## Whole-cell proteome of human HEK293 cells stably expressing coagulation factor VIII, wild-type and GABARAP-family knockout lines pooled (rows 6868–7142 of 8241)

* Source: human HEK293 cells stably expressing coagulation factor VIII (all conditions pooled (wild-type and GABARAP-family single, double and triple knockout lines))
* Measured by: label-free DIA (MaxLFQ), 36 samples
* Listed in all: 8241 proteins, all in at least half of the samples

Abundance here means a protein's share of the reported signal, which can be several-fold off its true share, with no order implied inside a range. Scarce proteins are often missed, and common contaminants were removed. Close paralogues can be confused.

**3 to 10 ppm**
Gene	Protein id	Description
ACACB	O00763	Acetyl-CoA carboxylase 2
ADARB1	P78563	Double-stranded RNA-specific editase 1
AKAP11	Q9UKA4	A-kinase anchor protein 11
ALS2	Q96Q42	Alsin
ANKH	Q9HCJ1	Mineralization regulator ANKH
ANKRD26	Q9UPS8	Ankyrin repeat domain-containing protein 26
AP1AR	Q63HQ0	AP-1 complex-associated regulatory protein
ARHGAP10	A1A4S6	Rho GTPase-activating protein 10
ARHGAP11A	Q6P4F7	Rho GTPase-activating protein 11A
ARHGAP21	Q5T5U3	Rho GTPase-activating protein 21
ARHGAP29	Q52LW3	Rho GTPase-activating protein 29
ARHGEF26	Q96DR7	Rho guanine nucleotide exchange factor 26
ARRDC1	Q8N5I2	Arrestin domain-containing protein 1
ASIC1	P78348	Acid-sensing ion channel 1
ATAT1	Q5SQI0	Alpha-tubulin N-acetyltransferase 1
ATF6	P18850	Cyclic AMP-dependent transcription factor ATF-6 alpha
ATP13A2	Q9NQ11	Polyamine-transporting ATPase 13A2
ATP1A3	P13637	Sodium/potassium-transporting ATPase subunit alpha-3
ATP8A1	Q9Y2Q0	Phospholipid-transporting ATPase IA
B4GALNT3	Q6L9W6	Beta-1,4-N-acetylgalactosaminyltransferase 3
B4GALT3	O60512	Beta-1,4-galactosyltransferase 3
BACH1	O14867	Transcription regulator protein BACH1
BAZ2A	Q9UIF9	Bromodomain adjacent to zinc finger domain protein 2A
BICD1	Q96G01	Protein bicaudal D homolog 1
BTBD1	Q9H0C5	BTB/POZ domain-containing protein 1
BTN2A1	Q7KYR7	Butyrophilin subfamily 2 member A1
C11orf96	Q7Z7L8	Uncharacterized protein C11orf96
CAMKV	Q8NCB2	CaM kinase-like vesicle-associated protein
CASKIN2	Q8WXE0	Caskin-2
CASP10	Q92851	Caspase-10
CASTOR2	A6NHX0	Cytosolic arginine sensor for mTORC1 subunit 2
CCDC102A	Q96A19	Coiled-coil domain-containing protein 102A
CCDC138	Q96M89	Coiled-coil domain-containing protein 138
CCDC91	Q7Z6B0	Coiled-coil domain-containing protein 91
CCHCR1	Q8TD31	Coiled-coil alpha-helical rod protein 1
CCNYL1	Q8N7R7	Cyclin-Y-like protein 1
CD320	Q9NPF0	CD320 antigen
CDCA5	Q96FF9	Sororin
CDCA7L	Q96GN5	Cell division cycle-associated 7-like protein
CEBPB	P17676	CCAAT/enhancer-binding protein beta
CEP112	Q8N8E3	Centrosomal protein of 112 kDa
CEP20	Q96NB1	Centrosomal protein 20
CERCAM	Q5T4B2	Inactive glycosyltransferase 25 family member 3
CHCHD4	Q8N4Q1	Mitochondrial intermembrane space import and assembly protein 40
CHST10	O43529	Carbohydrate sulfotransferase 10
CIBAR1	A1XBS5	CBY1-interacting BAR domain-containing protein 1
CKAP2L	Q8IYA6	Cytoskeleton-associated protein 2-like
CLTCL1	P53675	Clathrin heavy chain 2
COL6A2	P12110	Collagen alpha-2(VI) chain
CPTP	Q5TA50	Ceramide-1-phosphate transfer protein
CRACR2A	Q9BSW2	EF-hand calcium-binding domain-containing protein 4B
CRELD1	Q96HD1	Protein disulfide isomerase CRELD1
CRIP2	P52943	Cysteine-rich protein 2
CYB5D2	Q8WUJ1	Neuferricin
CYBC1	Q9BQA9	Cytochrome b-245 chaperone 1
CYP2S1	Q96SQ9	Cytochrome P450 2S1
CYP4X1	Q8N118	Cytochrome P450 4X1
DCAF12	Q5T6F0	DDB1- and CUL4-associated factor 12
DEPDC1B	Q8WUY9	DEP domain-containing protein 1B
DGAT1	O75907	Diacylglycerol O-acyltransferase 1
DNAJC30	Q96LL9	DnaJ homolog subfamily C member 30, mitochondrial
DPYSL4	O14531	Dihydropyrimidinase-related protein 4
EBAG9	O00559	Receptor-binding cancer antigen expressed on SiSo cells
ELK1	P19419	ETS domain-containing protein Elk-1
EMILIN3	Q9NT22	EMILIN-3
EOLA1	Q8TE69	Protein EOLA1
EPC1	Q9H2F5	Enhancer of polycomb homolog 1
EPHA4	P54764	Ephrin type-A receptor 4
EPHB4	P54760	Ephrin type-B receptor 4
ERF	P50548	ETS domain-containing transcription factor ERF
EXTL3	O43909	Exostosin-like 3
FAM161A	Q3B820	Protein FAM161A
FAM200C	Q8IZ13	Protein FAM200C
FAM204A	Q9H8W3	Protein FAM204A
FAM210B	Q96KR6	Protein FAM210B, mitochondrial
FAM76B	Q5HYJ3	Protein FAM76B
FAM89A	Q96GI7	Protein FAM89A
FBXL15	Q9H469	F-box/LRR-repeat protein 15
FBXL3	Q9UKT7	F-box/LRR-repeat protein 3
FKBP1B	P68106	Peptidyl-prolyl cis-trans isomerase FKBP1B
FLVCR1	Q9Y5Y0	Choline/ethanolamine transporter FLVCR1
FNDC3B	Q53EP0	Fibronectin type III domain-containing protein 3B
GALNT16	Q8N428	Polypeptide N-acetylgalactosaminyltransferase 16
GALNT3	Q14435	Polypeptide N-acetylgalactosaminyltransferase 3
GNAZ	P19086	Guanine nucleotide-binding protein G(z) subunit alpha
GPATCH2	Q9NW75	G patch domain-containing protein 2
GPBP1	Q86WP2	Vasculin
GRB14	Q14449	Growth factor receptor-bound protein 14
GSDME	O60443	Gasdermin-E
H1-6	P22492	Histone H1t
HASPIN	Q8TF76	Serine/threonine-protein kinase haspin
HES1	Q14469	Transcription factor HES-1
HOOK2	Q96ED9	Protein Hook homolog 2
ICA1L	Q8NDH6	Islet cell autoantigen 1-like protein
IFNGR1	P15260	Interferon gamma receptor 1
INO80B	Q9C086	INO80 complex subunit B
INO80D	Q53TQ3	INO80 complex subunit D
ITPRID2	P28290	Protein ITPRID2
JOSD1	Q15040	Josephin-1
KATNAL1	Q9BW62	Katanin p60 ATPase-containing subunit A-like 1
KATNBL1	Q9H079	KATNB1-like protein 1
KAZN	Q674X7	Kazrin
KBTBD2	Q8IY47	Kelch repeat and BTB domain-containing protein 2
KLHL25	Q9H0H3	Kelch-like protein 25
KLHL29	Q96CT2	Kelch-like protein 29
KLHL7	Q8IXQ5	Kelch-like protein 7
L1CAM	P32004	Neural cell adhesion molecule L1
LIX1L	Q8IVB5	LIX1-like protein
LMBR1	Q8WVP7	Limb region 1 protein homolog
LRCH4	O75427	Leucine-rich repeat and calponin homology domain-containing protein 4
LRP8	Q14114	Low-density lipoprotein receptor-related protein 8
LRR1	Q96L50	Leucine-rich repeat protein 1
LRRC8E	Q6NSJ5	Volume-regulated anion channel subunit LRRC8E
MACROH2A1	O75367	Core histone macro-H2A.1
MAML1	Q92585	Mastermind-like protein 1
MAPK8IP3	Q9UPT6	C-Jun-amino-terminal kinase-interacting protein 3
MARF1	Q9Y4F3	Meiosis regulator and mRNA stability factor 1
MBTD1	Q05BQ5	MBT domain-containing protein 1
MCF2L	O15068	Guanine nucleotide exchange factor DBS
MCM8	Q9UJA3	DNA helicase MCM8
METTL18	O95568	Histidine protein methyltransferase 1 homolog
METTL6	Q8TCB7	tRNA N(3)-cytidine methyltransferase METTL6
MFSD4B	Q5TF39	Sodium-dependent glucose transporter 1
MIER3	Q7Z3K6	Mesoderm induction early response protein 3
MLLT6	P55198	Protein AF-17
MLX	Q9UH92	Max-like protein X
MLYCD	O95822	Malonyl-CoA decarboxylase, mitochondrial
MNX1	P50219	Motor neuron and pancreas homeobox protein 1
MPLKIP	Q8TAP9	M-phase-specific PLK1-interacting protein
MSANTD4	Q8NCY6	Myb/SANT-like DNA-binding domain-containing protein 4
MT-CO3	P00414	Cytochrome c oxidase subunit 3
MTFR2	Q6P444	Mitochondrial fission regulator 2
MTSS2	Q765P7	Protein MTSS 2
MTURN	Q8N3F0	Maturin
MUTYH	Q9UIF7	Adenine DNA glycosylase
MXD4	Q14582	Max dimerization protein 4
N4BP2	Q86UW6	NEDD4-binding protein 2
N4BP2L2	Q92802	NEDD4-binding protein 2-like 2
NARF	Q9UHQ1	Nuclear prelamin A recognition factor
NDOR1	Q9UHB4	NADPH-dependent diflavin oxidoreductase 1
NDRG4	Q9ULP0	Protein NDRG4
NDUFAF6	Q330K2	NADH dehydrogenase (ubiquinone) complex I, assembly factor 6
NECTIN3	Q9NQS3	Nectin-3
NFASC	O94856	Neurofascin
NFATC4	Q14934	Nuclear factor of activated T-cells, cytoplasmic 4
NFKBIE	O00221	NF-kappa-B inhibitor epsilon
NGEF	Q8N5V2	Ephexin-1
NHLRC3	Q5JS37	NHL repeat-containing protein 3
NHSL2	Q5HYW2	NHS-like protein 2
NKIRAS1	Q9NYS0	NF-kappa-B inhibitor-interacting Ras-like protein 1
NKX2-5	P52952	Homeobox protein Nkx-2.5
NOCT	Q9UK39	Nocturnin
NTAN1	Q96AB6	Protein N-terminal asparagine amidohydrolase
NTAQ1	Q96HA8	Protein N-terminal glutamine amidohydrolase
NUDT6	P53370	Nucleoside diphosphate-linked moiety X motif 6
PDE10A	Q9Y233	cAMP and cAMP-inhibited cGMP 3',5'-cyclic phosphodiesterase 10A
PELI2	Q9HAT8	E3 ubiquitin-protein ligase pellino homolog 2
PGM5	Q15124	Phosphoglucomutase-like protein 5
PIGO	Q8TEQ8	GPI ethanolamine phosphate transferase 3, catalytic subunit
PKD2	Q13563	Polycystin-2
PLA2G15	Q8NCC3	Lysosomal phospholipase A and acyltransferase
PNPLA8	Q9NP80	Calcium-independent phospholipase A2-gamma
POLL	Q9UGP5	DNA polymerase lambda
POLR2J	P52435	DNA-directed RNA polymerase II subunit RPB11-a
POU3F3	P20264	POU domain, class 3, transcription factor 3
PPM1L	Q5SGD2	Protein phosphatase 1L
PRAME	P78395	Melanoma antigen preferentially expressed in tumors
PRKRIP1	Q9H875	PRKR-interacting protein 1
PRKX	P51817	cAMP-dependent protein kinase catalytic subunit PRKX
PROS1	P07225	Vitamin K-dependent protein S
PRR11	Q96HE9	Proline-rich protein 11
PRXL2B	Q8TBF2	Prostamide/prostaglandin F synthase
PSTPIP2	Q9H939	Proline-serine-threonine phosphatase-interacting protein 2
PWWP3A	Q2TAK8	PWWP domain-containing DNA repair factor 3A
RAB3A	P20336	Ras-related protein Rab-3A
RAD54B	Q9Y620	DNA repair and recombination protein RAD54B
RAD9A	Q99638	Cell cycle checkpoint control protein RAD9A
RADIL	Q96JH8	Ras-associating and dilute domain-containing protein
RAP1GAP	P47736	Rap1 GTPase-activating protein 1
RBFA	Q8N0V3	Putative ribosome-binding factor A, mitochondrial
RBKS	Q9H477	Ribokinase
RCHY1	Q96PM5	RING finger and CHY zinc finger domain-containing protein 1
RELL1	Q8IUW5	RELT-like protein 1
RGP1	Q92546	RAB6A-GEF complex partner protein 2
RHBDD3	Q9Y3P4	Rhomboid domain-containing protein 3
RNASEL	Q05823	2-5A-dependent ribonuclease
ROBO1	Q9Y6N7	Roundabout homolog 1
RPUSD4	Q96CM3	Pseudouridylate synthase RPUSD4, mitochondrial
RSPRY1	Q96DX4	RING finger and SPRY domain-containing protein 1
RUSF1	Q96GQ5	RUS family member 1
RYBP	Q8N488	RING1 and YY1-binding protein
S100A4	P26447	Protein S100-A4
SATB1	Q01826	DNA-binding protein SATB1
SC5D	O75845	Lathosterol oxidase
SCAI	Q8N9R8	Protein SCAI
SCAPER	Q9BY12	S phase cyclin A-associated protein in the endoplasmic reticulum
SCYL3	Q8IZE3	Protein-associating with the carboxyl-terminal domain of ezrin
SDHAF3	Q9NRP4	Succinate dehydrogenase assembly factor 3, mitochondrial
SDK2	Q58EX2	Protein sidekick-2
SEC61A2	Q9H9S3	Protein transport protein Sec61 subunit alpha isoform 2
SELENOM	Q8WWX9	Selenoprotein M
SH3PXD2A	Q5TCZ1	SH3 and PX domain-containing protein 2A
SHB	Q15464	SH2 domain-containing adapter protein B
SHROOM2	Q13796	Protein Shroom2
SIPA1L3	O60292	Signal-induced proliferation-associated 1-like protein 3
SIRT6	Q8N6T7	NAD-dependent protein deacylase sirtuin-6
SIVA1	O15304	Apoptosis regulatory protein Siva
SLC15A4	Q8N697	Solute carrier family 15 member 4
SLC17A5	Q9NRA2	Sialin
SLC20A1	Q8WUM9	Sodium-dependent phosphate transporter 1
SLC35A3	Q9Y2D2	UDP-N-acetylglucosamine transporter
SLC35F2	Q8IXU6	Solute carrier family 35 member F2
SLC39A7	Q92504	Zinc transporter SLC39A7
SLC49A4	Q96SL1	Solute carrier family 49 member 4
SLC66A2	Q8N2U9	Solute carrier family 66 member 2
SLC6A9	P48067	Sodium- and chloride-dependent glycine transporter 1
SLIT2	O94813	Slit homolog 2 protein
SMAD1	Q15797	Mothers against decapentaplegic homolog 1
SMPD2	O60906	Sphingomyelin phosphodiesterase 2
SMTN	P53814	Smoothelin
SNAPC1	Q16533	snRNA-activating protein complex subunit 1
SPECC1	Q5M775	Cytospin-B
SPHK2	Q9NRA0	Sphingosine kinase 2
SPINDOC	Q9BUA3	Spindlin interactor and repressor of chromatin-binding protein
SPPL2A	Q8TCT8	Signal peptide peptidase-like 2A
SRF	P11831	Serum response factor
SRSF12	Q8WXF0	Serine/arginine-rich splicing factor 12
SSBP2	P81877	Single-stranded DNA-binding protein 2
SSBP4	Q9BWG4	Single-stranded DNA-binding protein 4
STK32C	Q86UX6	Serine/threonine-protein kinase 32C
STS	P08842	Steryl-sulfatase
STYX	Q8WUJ0	Serine/threonine/tyrosine-interacting protein
SYDE1	Q6ZW31	Rho GTPase-activating protein SYDE1
SYT1	P21579	Synaptotagmin-1
TBC1D1	Q86TI0	TBC1 domain family member 1
TECPR2	O15040	Tectonin beta-propeller repeat-containing protein 2
TENT2	Q6PIY7	Poly(A) RNA polymerase GLD2
TICRR	Q7Z2Z1	Treslin
TMEM135	Q86UB9	Transmembrane protein 135
TMEM186	Q96B77	Transmembrane protein 186
TMEM222	Q9H0R3	Transmembrane protein 222
TMEM59	Q9BXS4	Transmembrane protein 59
TMUB2	Q71RG4	Transmembrane and ubiquitin-like domain-containing protein 2
TNFAIP8	O95379	Tumor necrosis factor alpha-induced protein 8
TP73	O15350	Tumor protein p73
TRMT2B	Q96GJ1	tRNA (uracil-5-)-methyltransferase homolog B
TSC22D4	Q9Y3Q8	TSC22 domain family protein 4
TULP3	O75386	Tubby-related protein 3
TUSC3	Q13454	Dolichyl-diphosphooligosaccharide--protein glycosyltransferase subunit TUSC3
TXNDC16	Q9P2K2	Thioredoxin domain-containing protein 16
UBE3B	Q7Z3V4	Ubiquitin-protein ligase E3B
UBE3D	Q7Z6J8	E3 ubiquitin-protein ligase E3D
USP20	Q9Y2K6	Ubiquitin carboxyl-terminal hydrolase 20
VEZT	Q9HBM0	Vezatin
VPS54	Q9P1Q0	Vacuolar protein sorting-associated protein 54
WDR17	Q8IZU2	WD repeat-containing protein 17
WDR20	Q8TBZ3	WD repeat-containing protein 20
WNK3	Q9BYP7	Serine/threonine-protein kinase WNK3
YY1AP1	Q9H869	YY1-associated protein 1
ZDHHC3	Q9NYG2	Palmitoyltransferase ZDHHC3
ZER1	Q7Z7L7	Protein zer-1 homolog
ZFP1	Q6P2D0	Zinc finger protein 1 homolog
ZFP37	Q9Y6Q3	Zinc finger protein 37 homolog
ZMIZ2	Q8NF64	Zinc finger MIZ domain-containing protein 2
ZNF14	P17017	Zinc finger protein 14
ZNF292	O60281	Zinc finger protein 292
ZNF331	Q9NQX6	Zinc finger protein 331
ZNF414	Q96IQ9	Zinc finger protein 414
ZNF48	Q96MX3	Zinc finger protein 48
ZNF483	Q8TF39	Zinc finger protein 483
ZNF503	Q96F45	Zinc finger protein 503
ZNF511	Q8NB15	Zinc finger protein 511
ZNF516	Q92618	Zinc finger protein 516
ZNF654	Q8IZM8	Zinc finger protein 654
ZNF91	Q05481	Zinc finger protein 91